== rpn1302 Proteasomal ubiquitin receptor ADRM1 homolog rpn1302, Schizosaccharomyces pombe ==

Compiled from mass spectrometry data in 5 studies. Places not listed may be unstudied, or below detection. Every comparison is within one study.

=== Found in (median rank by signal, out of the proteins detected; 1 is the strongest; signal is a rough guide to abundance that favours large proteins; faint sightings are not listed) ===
  cultured cells | #1200 of 2400 (4 studies, 560 to 1400)

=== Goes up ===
  thiamine (4 h, slp1 repression) vs 0 h — fission yeast p41-nmt1:slp1 cells grown in EMM — 2-fold (n=4)
  thiamine (5 h, slp1 repression) vs 0 h — fission yeast p41-nmt1:slp1 cells grown in EMM — 2.1-fold (n=4)
  thiamine (6 h, slp1 repression) vs 0 h — fission yeast p41-nmt1:slp1 cells grown in EMM — 2.4-fold (n=4)

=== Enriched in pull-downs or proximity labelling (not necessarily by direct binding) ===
  Epe1-GFP pull-down vs untagged control — anti-GFP pull-downs from Schizosaccharomyces pombe cells — 2.8-fold (n=3)